ARHGAP1, Rho GTPase activating protein 1, Felis catus [A0ABI7XR39]

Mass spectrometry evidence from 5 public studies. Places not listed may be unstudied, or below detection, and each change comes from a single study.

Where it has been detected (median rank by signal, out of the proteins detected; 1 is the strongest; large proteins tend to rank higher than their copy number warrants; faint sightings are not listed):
blood serum  #280 of 1600 (1 study)
renal medulla  #500 of 2400 (1 study)
oocytes  #620 of 3200 (1 study)
renal cortex  #580 of 2600 (1 study)
connective tissue  #750 of 1800 (1 study)
brain  #810 of 1300 (1 study)